# Uncharacterized protein (LDBPK_251900) in Leishmania donovani [E9BHU4]

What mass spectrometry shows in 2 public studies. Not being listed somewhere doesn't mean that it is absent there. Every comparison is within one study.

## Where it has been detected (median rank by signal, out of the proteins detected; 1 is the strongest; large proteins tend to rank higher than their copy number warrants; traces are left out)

axenic amastigotes | rank 300 of 2500 (1 study)
cultured cells | rank 1200 of 5800 (2 studies, 840 to 1500)

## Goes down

Leishmania donovani ornithine decarboxylase deletion (del-odc) promastigotes; 48 h putrescine starvation vs putrescine-supplemented 0 h: 1.4x (n=3)